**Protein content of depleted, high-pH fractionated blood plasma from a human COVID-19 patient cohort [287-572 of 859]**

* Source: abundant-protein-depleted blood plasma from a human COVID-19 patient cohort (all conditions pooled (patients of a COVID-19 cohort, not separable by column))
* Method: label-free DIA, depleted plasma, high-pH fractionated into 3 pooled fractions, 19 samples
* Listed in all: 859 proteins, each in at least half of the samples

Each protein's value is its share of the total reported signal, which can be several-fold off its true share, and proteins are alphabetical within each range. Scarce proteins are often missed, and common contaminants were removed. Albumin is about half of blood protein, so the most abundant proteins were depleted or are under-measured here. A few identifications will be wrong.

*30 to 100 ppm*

| Gene | Description |
| --- | --- |
| ALDOB | Fructose-bisphosphate aldolase B |
| CD44 | CD44 antigen |
| CDH2 | Cadherin-2 |
| CETP | Cholesteryl ester transfer protein |
| CFL1 | Cofilin-1 |
| CNTN3 | Contactin-3 |
| COL18A1 | Collagen alpha-1(XVIII) chain |
| CTBS | Di-N-acetylchitobiase |
| H6PD | GDH/6PGL endoplasmic bifunctional protein |
| HSPA8 | Heat shock cognate 71 kDa protein |
| HSPG2 | Basement membrane-specific heparan sulfate proteoglycan core protein |
| LAMP2 | Lysosome-associated membrane glycoprotein 2 |
| LDHA | L-lactate dehydrogenase A chain |
| LRP1 | Prolow-density lipoprotein receptor-related protein 1 |
| PLEK | Pleckstrin |
| PODXL | Podocalyxin |

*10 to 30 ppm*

| Symbol | Description |
| --- | --- |
| ACE | Angiotensin-converting enzyme |
| ACSL4 | Long-chain-fatty-acid--CoA ligase 4 |
| ACTR2 | Actin-related protein 2 |
| ADA2 | Adenosine deaminase 2 |
| ADAMDEC1 | ADAM DEC1 |
| ADGRG6 | Adhesion G-protein coupled receptor G6 |
| ANG | Angiogenin |
| ANGPTL3 | Angiopoietin-related protein 3 |
| APOBR | Apolipoprotein B receptor |
| ART3 | Ecto-ADP-ribosyltransferase 3 |
| ATF6 | Cyclic AMP-dependent transcription factor ATF-6 alpha |
| ATF6B | Cyclic AMP-dependent transcription factor ATF-6 beta |
| ATP5F1A | ATP synthase F(1) complex subunit alpha, mitochondrial |
| B3GNT2 | N-acetyllactosaminide beta-1,3-N-acetylglucosaminyltransferase 2 |
| B3GNT8 | UDP-GlcNAc:betaGal beta-1,3-N-acetylglucosaminyltransferase 8 |
| B4GAT1 | Beta-1,4-glucuronyltransferase 1 |
| BLMH | Bleomycin hydrolase |
| BLVRB | Flavin reductase (NADPH) |
| CA2 | Carbonic anhydrase 2 |
| CACNA2D1 | Voltage-dependent calcium channel subunit alpha-2/delta-1 |
| CADM1 | Cell adhesion molecule 1 |
| CALM1/CALM2/CALM3 | Calmodulin-1 |
| CAP1 | Adenylyl cyclase-associated protein 1 |
| CAPN1 | Calpain-1 catalytic subunit |
| CD163 | Scavenger receptor cysteine-rich type 1 protein M130 |
| CD248 | Endosialin |
| CD93 | Complement component C1q receptor |
| CDH13 | Cadherin-13 |
| CKM | Creatine kinase M-type |
| CLIC1 | Chloride intracellular channel protein 1 |
| CNTN1 | Contactin-1 |
| COL6A1 | Collagen alpha-1(VI) chain |
| CRISP3 | Cysteine-rich secretory protein 3 |
| CST6 | Cystatin-M |
| CTSG | Cathepsin G |
| CTSS | Cathepsin S |
| EEF1G | Elongation factor 1-gamma |
| EGFR | Epidermal growth factor receptor |
| ENG | Endoglin |
| ENPEP | Glutamyl aminopeptidase |
| ERAP1 | Endoplasmic reticulum aminopeptidase 1 |
| ERAP2 | Endoplasmic reticulum aminopeptidase 2 |
| EXT1 | Exostosin-1 |
| EXTL2 | Exostosin-like 2 |
| FAH | Fumarylacetoacetase |
| FAM20C | Extracellular serine/threonine protein kinase FAM20C |
| FBLN5 | Fibulin-5 |
| FLNC | Filamin-C |
| FLT4 | Vascular endothelial growth factor receptor 3 |
| FTL | Ferritin light chain |
| FUCA1 | Tissue alpha-L-fucosidase |
| FUCA2 | Plasma alpha-L-fucosidase |
| GDI2 | Rab GDP dissociation inhibitor beta |
| GOLM1 | Golgi membrane protein 1 |
| GP5 | Platelet glycoprotein V |
| GPI | Glucose-6-phosphate isomerase |
| GRN | Progranulin |
| GSR | Glutathione reductase, mitochondrial |
| H1-4 | Histone H1.4 |
| H2BC12/H2BC12L/H2BC5/… | Histone H2B type 1-K |
| HEXB | Beta-hexosaminidase subunit beta |
| HPR | Haptoglobin-related protein |
| HSPA1A/HSPA1B | Heat shock 70 kDa protein 1A |
| HYOU1 | Hypoxia up-regulated protein 1 |
| ICAM3 | Intercellular adhesion molecule 3 |
| IGF1 | Insulin-like growth factor 1 |
| IGF2R | Cation-independent mannose-6-phosphate receptor |
| IGFBP2 | Insulin-like growth factor-binding protein 2 |
| IGFBP5 | Insulin-like growth factor-binding protein 5 |
| IGHG3 | Immunoglobulin heavy constant gamma 3 |
| IGHG4 | Immunoglobulin heavy constant gamma 4 |
| IGHV3-23/IGHV3-30/IGHV3-30-5 | Immunoglobulin heavy variable 3-23 |
| IGHV3-49 | Immunoglobulin heavy variable 3-49 |
| IGLV1-47 | Immunoglobulin lambda variable 1-47 |
| IL6ST | Interleukin-6 receptor subunit beta |
| ILK | Scaffold protein ILK |
| INHBC | Inhibin beta C chain |
| ISLR | Immunoglobulin superfamily containing leucine-rich repeat protein |
| ITGB1 | Integrin beta-1 |
| ITGB3 | Integrin beta-3 |
| ITLN1 | Intelectin-1 |
| KIT | Mast/stem cell growth factor receptor Kit |
| LAMB1 | Laminin subunit beta-1 |
| LAMP1 | Lysosome-associated membrane glycoprotein 1 |
| LTA4H | Leukotriene A-4 hydrolase |
| MB | Myoglobin |
| MEGF8 | Multiple epidermal growth factor-like domains protein 8 |
| MERTK | Tyrosine-protein kinase Mer |
| MET | Hepatocyte growth factor receptor |
| MGP | Matrix Gla protein |
| MMP2 | 72 kDa type IV collagenase |
| MMP9 | Matrix metalloproteinase-9 |
| MMRN1 | Multimerin-1 |
| MRC1 | Macrophage mannose receptor 1 |
| MYL12B/MYL12A | Myosin regulatory light chain 12B |
| MYL9 | Myosin regulatory light polypeptide 9 |
| NAGLU | Alpha-N-acetylglucosaminidase |
| NCAM2 | Neural cell adhesion molecule 2 |
| NEO1 | Neogenin |
| NUCB1 | Nucleobindin-1 |
| OGN | Mimecan |
| OIT3 | Oncoprotein-induced transcript 3 protein |
| P4HB | Protein disulfide-isomerase |
| PARVB | Beta-parvin |
| PDIA3 | Protein disulfide-isomerase A3 |
| PDLIM1 | PDZ and LIM domain protein 1 |
| PECAM1 | Platelet endothelial cell adhesion molecule |
| PGD | 6-phosphogluconate dehydrogenase, decarboxylating |
| PLIN1 | Perilipin-1 |
| PLXNB2 | Plexin-B2 |
| PMP2 | Myelin P2 protein |
| PPIB | Peptidyl-prolyl cis-trans isomerase B |
| PRCP | Lysosomal Pro-X carboxypeptidase |
| PRDX6 | Peroxiredoxin-6 |
| PRG2 | Bone marrow proteoglycan |
| PRTN3 | Myeloblastin |
| PSAP | Prosaposin |
| PSMA1 | Proteasome subunit alpha type-1 |
| PSMA4 | Proteasome subunit alpha type-4 |
| PSMA5 | Proteasome subunit alpha type-5 |
| PSMA7 | Proteasome subunit alpha type-7 |
| PSMB2 | Proteasome subunit beta type-2 |
| PTGDS | Prostaglandin-H2 D-isomerase |
| PTPRF | Receptor-type tyrosine-protein phosphatase F |
| PTPRM | Receptor-type tyrosine-protein phosphatase mu |
| RAB11B | Ras-related protein Rab-11B |
| RAB7A | Ras-related protein Rab-7a |
| RAP1B | Ras-related protein Rap-1b |
| RARRES2 | Retinoic acid receptor responder protein 2 |
| RNASE1 | Ribonuclease pancreatic |
| RNASE2 | Non-secretory ribonuclease |
| RNASE4 | Ribonuclease 4 |
| ROBO4 | Roundabout homolog 4 |
| ROCK2 | Rho-associated protein kinase 2 |
| RSU1 | Ras suppressor protein 1 |
| RTN4RL2 | Reticulon-4 receptor-like 2 |
| SCGB3A1 | Secretoglobin family 3A member 1 |
| SELENBP1 | Methanethiol oxidase |
| SEMA4B | Semaphorin-4B |
| SERPINA11 | Serpin A11 |
| SERPINB1 | Leukocyte elastase inhibitor |
| SLC4A1 | Band 3 anion transport protein |
| SOD2 | Superoxide dismutase [Mn], mitochondrial |
| SOD3 | Extracellular superoxide dismutase [Cu-Zn] |
| SPARC | SPARC |
| SPARCL1 | SPARC-like protein 1 |
| SPTB | Spectrin beta chain, erythrocytic |
| ST3GAL6 | Type 2 lactosamine alpha-2,3-sialyltransferase |
| TALDO1 | Transaldolase |
| TFPI | Tissue factor pathway inhibitor |
| TKT | Transketolase |
| TNRC18 | Trinucleotide repeat-containing gene 18 protein |
| TPM3 | Tropomyosin alpha-3 chain |
| TUBA1A | Tubulin alpha-1A chain |
| TUBB | Tubulin beta chain |
| TUBB1 | Tubulin beta-1 chain |
| TXN | Thioredoxin |
| UGP2 | UTP--glucose-1-phosphate uridylyltransferase |
| WARS1 | Tryptophan--tRNA ligase, cytoplasmic |
| WDR1 | WD repeat-containing protein 1 |
| YWHAB | 14-3-3 protein beta/alpha |
| YWHAE | 14-3-3 protein epsilon |
| ZNF469 | Zinc finger protein 469 |
| ZYX | Zyxin |

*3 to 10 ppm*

| Gene | Name |
| --- | --- |
| ACTR3 | Actin-related protein 3 |
| ADAMTSL2 | ADAMTS-like protein 2 |
| ADGRF5 | Adhesion G protein-coupled receptor F5 |
| ALDH1A1 | Aldehyde dehydrogenase 1A1 |
| AMPD2 | AMP deaminase 2 |
| AMY1B/AMY1C/AMY1A | Alpha-amylase 1B |
| ANGPTL6 | Angiopoietin-related protein 6 |
| ANTXR2 | Anthrax toxin receptor 2 |
| APOA5 | Apolipoprotein A-V |
| ARG1 | Arginase-1 |
| ARHGDIB | Rho GDP-dissociation inhibitor 2 |
| ART4 | Ecto-ADP-ribosyltransferase 4 |
| ASL | Argininosuccinate lyase |
| ASPN | Asporin |
| AXL | Tyrosine-protein kinase receptor UFO |
| B4GALT1 | Beta-1,4-galactosyltransferase 1 |
| BPIFB1 | BPI fold-containing family B member 1 |
| CALR | Calreticulin |
| CAVIN2 | Caveolae-associated protein 2 |
| CD55 | Complement decay-accelerating factor |
| CDHR2 | Cadherin-related family member 2 |
| CEACAM1 | Cell adhesion molecule CEACAM1 |
| CES1 | Liver carboxylesterase 1 |
| CHGA | Chromogranin-A |
| CHI3L1 | Chitinase-3-like protein 1 |
| CLSTN1 | Calsyntenin-1 |
| CNDP2 | Cytosolic non-specific dipeptidase |
| CNTFR | Ciliary neurotrophic factor receptor subunit alpha |
| CNTN4 | Contactin-4 |
| CORO1A | Coronin-1A |
| CPQ | Carboxypeptidase Q |
| CRHBP | Corticotropin-releasing factor-binding protein |
| CSF1 | Macrophage colony-stimulating factor 1 |
| CTSF | Cathepsin F |
| CTSZ | Cathepsin Z |
| DSP | Desmoplakin |
| DUSP3 | Dual specificity protein phosphatase 3 |
| EIF4A1 | Eukaryotic initiation factor 4A-I |
| ERP44 | Endoplasmic reticulum resident protein 44 |
| F8 | Coagulation factor VIII |
| FAP | Prolyl endopeptidase FAP |
| FCN1 | Ficolin-1 |
| FGFR1 | Fibroblast growth factor receptor 1 |
| FSTL1 | Follistatin-related protein 1 |
| GALNT2 | Polypeptide N-acetylgalactosaminyltransferase 2 |
| GANAB | Neutral alpha-glucosidase AB |
| GNAI2 | Guanine nucleotide-binding protein G(i) subunit alpha-2 |
| GOT1 | Aspartate aminotransferase, cytoplasmic |
| GSTP1 | Glutathione S-transferase P |
| HBD | Hemoglobin subunit delta |
| HSP90AB1 | Heat shock protein HSP 90-beta |
| HSPB1 | Heat shock protein beta-1 |
| IDH1 | Isocitrate dehydrogenase [NADP] cytoplasmic |
| IGFBP7 | Insulin-like growth factor-binding protein 7 |
| IGHD | Immunoglobulin heavy constant delta |
| IGKV1-5 | Immunoglobulin kappa variable 1-5 |
| IGKV1-8/IGKV1-9 | Immunoglobulin kappa variable 1-8 |
| JCHAIN | Immunoglobulin J chain |
| LAMB2 | Laminin subunit beta-2 |
| LAMC1 | Laminin subunit gamma-1 |
| LMAN1 | Protein ERGIC-53 |
| LMAN2 | Vesicular integral-membrane protein VIP36 |
| MAN2A2 | Alpha-mannosidase 2x |
| MARCO | Macrophage receptor MARCO |
| MAST2 | Microtubule-associated serine/threonine-protein kinase 2 |
| MDH1 | Malate dehydrogenase, cytoplasmic |
| MGAT1 | Alpha-1,3-mannosyl-glycoprotein 2-beta-N-acetylglucosaminyltransferase |
| NECTIN1 | Nectin-1 |
| NIF3L1 | NIF3-like protein 1 |
| NME1 | Nucleoside diphosphate kinase A |
| OMD | Osteomodulin |
| OSCAR | Osteoclast-associated immunoglobulin-like receptor |
| PAM | Peptidyl-glycine alpha-amidating monooxygenase |
| PDCD10 | Programmed cell death protein 10 |
| PDGFRB | Platelet-derived growth factor receptor beta |
| PDIA4 | Protein disulfide-isomerase A4 |
| PEBP4 | Phosphatidylethanolamine-binding protein 4 |
| PLXNB1 | Plexin-B1 |
| PNP | Purine nucleoside phosphorylase |
| POTEKP | Putative beta-actin-like protein 3 |
| PRAP1 | Proline-rich acidic protein 1 |
| PRDX1 | Peroxiredoxin-1 |
| PRDX5 | Peroxiredoxin-5, mitochondrial |
| PRKCSH | Glucosidase 2 subunit beta |
| PSMA3 | Proteasome subunit alpha type-3 |
| PSMA6 | Proteasome subunit alpha type-6 |
| PSMB8 | Proteasome subunit beta type-8 |
| PTPRS | Receptor-type tyrosine-protein phosphatase S |
| PTX3 | Pentraxin-related protein PTX3 |
| PYGL | Glycogen phosphorylase, liver form |
| SH3BGRL | Adapter SH3BGRL |
| SH3BGRL3 | SH3 domain-binding glutamic acid-rich-like protein 3 |
| SIGLEC14 | Sialic acid-binding Ig-like lectin 14 |
| SPINK5 | Serine protease inhibitor Kazal-type 5 |
| ST13 | Hsc70-interacting protein |
| STAB1 | Stabilin-1 |
| STIP1 | Stress-induced-phosphoprotein 1 |
| STOM | Stomatin |
| TPI1 | Triosephosphate isomerase |
| TPM1 | Tropomyosin alpha-1 chain |
| TUBA4A | Tubulin alpha-4A chain |
| TUFM | Elongation factor Tu, mitochondrial |
| UBB/UBC/RPS27A/… | Polyubiquitin-B |
| VCAN | Versican core protein |
| VCP | Transitional endoplasmic reticulum ATPase |
| VIM | Vimentin |